Drosophila melanogaster par-1, Non-specific serine/threonine protein kinase [A1ZBL9]

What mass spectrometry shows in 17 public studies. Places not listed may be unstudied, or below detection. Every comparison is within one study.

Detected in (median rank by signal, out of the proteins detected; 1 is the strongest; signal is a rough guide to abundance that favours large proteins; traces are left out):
prepupa  rank 1100 of 6900 (1 study)
head  rank 1100 of 5300 (3 studies, 1000 to 1500)
midgut  rank 940 of 1900 (2 studies, 750 to 1100)
larva  rank 1600 of 5100 (2 studies, 1100 to 2100)
whole body  rank 1700 of 3100 (3 studies, 730 to 1900)
S2R+ cells  rank 2400 of 4200 (1 study)
testis  rank 3100 of 5700 (1 study)

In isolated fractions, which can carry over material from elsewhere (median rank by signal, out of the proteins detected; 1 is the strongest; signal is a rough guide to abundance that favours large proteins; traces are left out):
S2 cells, lipid droplets  rank 760 of 4100 (1 study)

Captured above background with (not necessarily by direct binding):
Sickie co-immunoprecipitation vs mCherry control — co-immunoprecipitates from Drosophila melanogaster tissue — quantified only in Sickie pull-down (n=3)
HA-LUBEL 1-872 pull-down vs LacZ control — anti-HA pull-downs from body-wall carcass of third-instar Drosophila melanogaster larvae expressing the transgene in muscle (Mef2-GAL4) — 7× (n=2)
anti-dCoREST pull-down vs IgG control — anti-dCoREST pull-downs from nuclear extracts of Drosophila melanogaster S2 cells — 10× (n=4)
hangover-GFP anti-GFP IP vs untagged control anti-GFP IP — nuclear extracts of Drosophila S2 cells — 4.1× (n=3)

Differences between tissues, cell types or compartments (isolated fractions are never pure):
jump muscle vs flight muscle — Drosophila melanogaster — 2.4× higher (n=2)